Mycolicibacterium smegmatis tig, Trigger factor [A0R199]

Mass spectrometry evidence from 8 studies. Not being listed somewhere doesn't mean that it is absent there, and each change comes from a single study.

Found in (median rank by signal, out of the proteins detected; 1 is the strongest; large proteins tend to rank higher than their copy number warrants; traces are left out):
- cultured cells — no. 57 of 2800 (7 studies, 12 to 490)

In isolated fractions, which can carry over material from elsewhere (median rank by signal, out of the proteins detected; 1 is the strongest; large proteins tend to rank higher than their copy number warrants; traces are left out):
- cultured cells, ribosomes — no. 71 of 3100 (1 study)
- cultured cells, soluble fraction — no. 84 of 1600 (1 study)

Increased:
- Mycolicibacterium smegmatis mc2155 altRP operon deletion mutant cultures vs Mycolicibacterium smegmatis mc2155 wild-type cultures; ΔaltRP mutant vs wild type, both zinc-limited: 5.9× (n=3)

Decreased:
- Mycolicibacterium smegmatis mc2155 altRP deletion mutant complemented with altRP in trans cultures vs Mycolicibacterium smegmatis mc2155 altRP operon deletion mutant cultures; altRP complement vs ΔaltRP mutant, both zinc-limited: 2.8× (n=3)